== Arabidopsis thaliana Serine/threonine-protein phosphatase PP1 isozyme 3 (TOPP3) ==

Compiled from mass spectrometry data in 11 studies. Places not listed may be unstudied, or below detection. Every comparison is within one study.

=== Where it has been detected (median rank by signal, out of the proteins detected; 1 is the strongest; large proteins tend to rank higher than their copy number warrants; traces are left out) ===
whole plant  #3600 of 8400 (2 studies, 3100 to 4100)
root  #3900 of 7100 (4 studies, 3300 to 4500)
seedling  #3400 of 5400 (3 studies, 2600 to 3900)
seed  #4500 of 7800 (1 study)

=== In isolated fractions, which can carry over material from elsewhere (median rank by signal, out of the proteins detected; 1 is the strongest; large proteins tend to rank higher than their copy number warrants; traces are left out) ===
cell suspension culture, soluble fraction  #1700 of 6000 (1 study)

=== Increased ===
pNHP1 line vs wild type [leaves of 28-day-old Arabidopsis thaliana plants]: 1.6x (n=3)

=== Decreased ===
nitrogen starvation vs control with nitrogen, in atg8 nine-gene mutant [Arabidopsis thaliana plants]: 13x (n=4)